Title: Trypanosoma cruzi Tc00.1047053509151.70 (Uncharacterized protein) [Q4DI56]

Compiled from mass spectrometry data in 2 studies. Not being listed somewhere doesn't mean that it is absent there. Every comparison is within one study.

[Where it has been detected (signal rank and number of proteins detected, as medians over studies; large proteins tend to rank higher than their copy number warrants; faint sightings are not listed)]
epimastigotes  rank 2400 of 7500 (1 study)
cultured cells  rank 2100 of 3200 (1 study)
amastigotes  rank 2700 of 4700 (1 study)

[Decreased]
Trypanosoma cruzi Sylvio X10 cell culture-derived trypomastigotes from infected H9-C2 cardiomyocyte cultures vs Trypanosoma cruzi Sylvio X10 epimastigotes from axenic culture | cell-derived trypomastigotes vs epimastigotes | 2-fold (n=4)